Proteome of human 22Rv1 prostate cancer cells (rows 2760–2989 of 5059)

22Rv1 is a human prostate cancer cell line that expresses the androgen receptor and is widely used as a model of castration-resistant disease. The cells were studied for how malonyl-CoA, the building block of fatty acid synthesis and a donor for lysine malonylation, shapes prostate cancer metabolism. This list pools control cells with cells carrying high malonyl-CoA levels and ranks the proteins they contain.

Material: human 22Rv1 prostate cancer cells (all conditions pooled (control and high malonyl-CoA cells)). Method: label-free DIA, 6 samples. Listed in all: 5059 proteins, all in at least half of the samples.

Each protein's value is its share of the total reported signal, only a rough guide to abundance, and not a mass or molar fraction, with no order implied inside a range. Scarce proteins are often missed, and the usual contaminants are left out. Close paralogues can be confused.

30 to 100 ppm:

| symbol | accession |
| --- | --- |
| ACAA1 | P09110 |
| ACP2 | P11117 |
| ADAM9 | Q13443 |
| AIDA | Q96BJ3 |
| ANAPC1 | Q9H1A4 |
| ANKRD17 | O75179 |
| AP3B1 | O00203 |
| APLP2 | Q06481 |
| APOOL | Q6UXV4 |
| APP | P05067 |
| ARFGAP1 | Q8N6T3 |
| ARFIP1 | P53367 |
| ARNT | P27540 |
| ARPC3 | O15145 |
| ATP5F1D | P30049 |
| BABAM1 | Q9NWV8 |
| BLTP2 | Q14667 |
| CCDC25 | Q86WR0 |
| CCDC42 | Q96M95 |
| CFDP1 | Q9UEE9 |
| CHMP5 | Q9NZZ3 |
| CIAO2B | Q9Y3D0 |
| COG4 | Q9H9E3 |
| COPS8 | Q99627 |
| CPD | O75976 |
| CSNK2B | P67870 |
| CSTF2 | P33240 |
| CTSA | P10619 |
| CWC22 | Q9HCG8 |
| DAD1 | P61803 |
| DCAF7 | P61962 |
| DCAF8 | Q5TAQ9 |
| DDX55 | Q8NHQ9 |
| DHX37 | Q8IY37 |
| DNAH1 | Q9P2D7 |
| DSCC1 | Q9BVC3 |
| DSN1 | Q9H410 |
| DTD1 | Q8TEA8 |
| ECHDC3 | Q96DC8 |
| EGLN1 | Q9GZT9 |
| EIPR1 | Q53HC9 |
| ELOVL5 | Q9NYP7 |
| EMC3 | Q9P0I2 |
| EMC7 | Q9NPA0 |
| EXOSC3 | Q9NQT5 |
| EXOSC5 | Q9NQT4 |
| EXOSC6 | Q5RKV6 |
| FAM114A1 | Q8IWE2 |
| FNDC3B | Q53EP0 |
| GCSH | P23434 |
| GFER | P55789 |
| GHDC | Q8N2G8 |
| GINS2 | Q9Y248 |
| GNPAT | O15228 |
| GOLGA1 | Q92805 |
| GPAA1 | O43292 |
| HACL1 | Q9UJ83 |
| HEATR3 | Q7Z4Q2 |
| HEXA | P06865 |
| HYPK | Q9NX55 |
| IKBIP | Q70UQ0 |
| IMUP | Q9GZP8 |
| IRF2BP1 | Q8IU81 |
| ISOC1 | Q96CN7 |
| JAGN1 | Q8N5M9 |
| JMJD6 | Q6NYC1 |
| KCNAB2 | Q13303 |
| KIAA1671 | Q9BY89 |
| LIG1 | P18858 |
| LRSAM1 | Q6UWE0 |
| MAP2K3 | P46734 |
| ME1 | P48163 |
| ME3 | Q16798 |
| MED15 | Q96RN5 |
| MIA2 | Q96PC5 |
| MOB4 | Q9Y3A3 |
| MPDU1 | O75352 |
| MRPL17 | Q9NRX2 |
| MRPL30 | Q8TCC3 |
| MRPL50 | Q8N5N7 |
| MRPL9 | Q9BYD2 |
| MRPS17 | Q9Y2R5 |
| MTMR6 | Q9Y217 |
| NDC1 | Q9BTX1 |
| NDUFB7 | P17568 |
| NENF | Q9UMX5 |
| NOL9 | Q5SY16 |
| NQO2 | P16083 |
| NUBP1 | P53384 |
| ORC2 | Q13416 |
| OSBPL9 | Q96SU4 |
| P3H2 | Q8IVL5 |
| PAXX | Q9BUH6 |
| PHAX | Q9H814 |
| PHF3 | Q92576 |
| PIK3R4 | Q99570 |
| PIP4K2C | Q8TBX8 |
| PITHD1 | Q9GZP4 |
| PLBD2 | Q8NHP8 |
| PLP2 | Q04941 |
| POLG | P54098 |
| POLR1E | Q9GZS1 |
| POLR2D | O15514 |
| POLR2J/POLR2J3/POLR2J2 | P52435 |
| PPP1CC | P36873 |
| PPP1R11 | O60927 |
| PPP2R1B | P30154 |
| PRPF38B | Q5VTL8 |
| PRPS2 | P11908 |
| PSME4 | Q14997 |
| PTBP2 | Q9UKA9 |
| PTGES | O14684 |
| RAB24 | Q969Q5 |
| RAB31 | Q13636 |
| RABGAP1 | Q9Y3P9 |
| RANBP6 | O60518 |
| RAP1GDS1 | P52306 |
| RAP2C | Q9Y3L5 |
| RBM6 | P78332 |
| RIC8A | Q9NPQ8 |
| RIMOC1 | A6NDU8 |
| RNF113A | O15541 |
| RNF126 | Q9BV68 |
| ROCK1 | Q13464 |
| RPF1 | Q9H9Y2 |
| RRP15 | Q9Y3B9 |
| RSRC2 | Q7L4I2 |
| SAP30BP | Q9UHR5 |
| SBNO1 | A3KN83 |
| SH3GLB2 | Q9NR46 |
| SHCBP1 | Q8NEM2 |
| SLC25A12 | O75746 |
| SLC25A35 | Q3KQZ1 |
| SLC30A7 | Q8NEW0 |
| SNAP23 | O00161 |
| SPTLC2 | O15270 |
| SRP19 | P09132 |
| SSR1 | P43307 |
| STXBP1 | P61764 |
| SURF6 | O75683 |
| SYNE1 | Q8NF91 |
| TAP2 | Q03519 |
| TARBP2 | Q15633 |
| TBC1D2 | Q9BYX2 |
| TCEAL4 | Q96EI5 |
| TCF25 | Q9BQ70 |
| TCIRG1 | Q13488 |
| TFB1M | Q8WVM0 |
| TM9SF4 | Q92544 |
| TMTC3 | Q6ZXV5 |
| TOPBP1 | Q92547 |
| TRMT6 | Q9UJA5 |
| UBE2O | Q9C0C9 |
| VASN | Q6EMK4 |
| VCPIP1 | Q96JH7 |
| WDR55 | Q9H6Y2 |
| WDR90 | Q96KV7 |
| XPNPEP1 | Q9NQW7 |
| YARS2 | Q9Y2Z4 |
| YTHDF1 | Q9BYJ9 |
| ZMYM2 | Q9UBW7 |
| ZNF384 | Q8TF68 |

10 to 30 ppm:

| gene name | accession |
| --- | --- |
| ACSF3 | Q4G176 |
| ACTR10 | Q9NZ32 |
| AFF4 | Q9UHB7 |
| ALDH3B1 | P43353 |
| ANO6 | Q4KMQ2 |
| ANXA8L1/ANXA8 | Q5VT79 |
| AP1B1 | Q10567 |
| B4GALT1 | P15291 |
| BCAR1 | P56945 |
| BPTF | Q12830 |
| CAB39 | Q9Y376 |
| CDC40 | O60508 |
| CPM | P14384 |
| CUL3 | Q13618 |
| DDAH1 | O94760 |
| DDX51 | Q8N8A6 |
| DNAJB12 | Q9NXW2 |
| DPY30 | Q9C005 |
| ELP3 | Q9H9T3 |
| ENO2 | P09104 |
| EPS8L2 | Q9H6S3 |
| EXOC3 | O60645 |
| FHOD1 | Q9Y613 |
| GOLGA3 | Q08378 |
| IBA57 | Q5T440 |
| LYPLAL1 | Q5VWZ2 |
| METTL15 | A6NJ78 |
| MGME1 | Q9BQP7 |
| MOB1A/MOB1B | Q9H8S9 |
| MORC2 | Q9Y6X9 |
| MRPL47 | Q9HD33 |
| MSMO1 | Q15800 |
| NDRG3 | Q9UGV2 |
| NDUFAF1 | Q9Y375 |
| NFXL1 | Q6ZNB6 |
| NUDT1 | P36639 |
| ORC4 | O43929 |
| PBRM1 | Q86U86 |
| PCIF1 | Q9H4Z3 |
| PDPR | Q8NCN5 |
| PIGK | Q92643 |
| POLR3A | O14802 |
| POLR3E | Q9NVU0 |
| PPIG | Q13427 |
| PRRC2B | Q5JSZ5 |
| PSME3IP1 | Q9GZU8 |
| RNF114 | Q9Y508 |
| SEC24A | O95486 |
| SENP3 | Q9H4L4 |
| SLC30A1 | Q9Y6M5 |
| SMAD2/SMAD3 | Q15796 |
| SPART | Q8N0X7 |
| SPG21 | Q9NZD8 |
| TFB2M | Q9H5Q4 |
| TMED4 | Q7Z7H5 |
| TOMM5 | Q8N4H5 |
| TONSL | Q96HA7 |
| TRAF2 | Q12933 |
| TRIM27 | P14373 |
| TUBA4A | P68366 |
| TXNL4A | P83876 |
| UBR1 | Q8IWV7 |
| USP3 | Q9Y6I4 |
| VPS4B | O75351 |
| WAC | Q9BTA9 |
| WASHC4 | Q2M389 |
| WDFY1 | Q8IWB7 |
| ZC3H8 | Q8N5P1 |